== 5alpha-Pregnane-3beta,20alpha-diol monosulfate ==

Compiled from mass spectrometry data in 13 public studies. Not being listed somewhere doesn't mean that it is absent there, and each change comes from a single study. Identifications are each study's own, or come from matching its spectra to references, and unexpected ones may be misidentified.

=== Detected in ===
blood plasma (Homo sapiens) — 10 studies
blood serum (Homo sapiens) — 2 studies
feces (Homo sapiens) — 2 studies
blood serum (Homo sapiens with Plasmodium falciparum) — 1 study
feces (microbial community with Homo sapiens) — 1 study

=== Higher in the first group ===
Plasmodium falciparum malaria vs before infection [serum of children]: 2.7x (n=99)

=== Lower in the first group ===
obese with neuropathy vs lean controls [blood plasma of obese adults vs blood plasma of lean adults without neuropathy]: 1.8x (n=43)
during COVID-19 vs before COVID-19 diagnosis [plasma of patients with COVID-19]: 1.9x (n=86)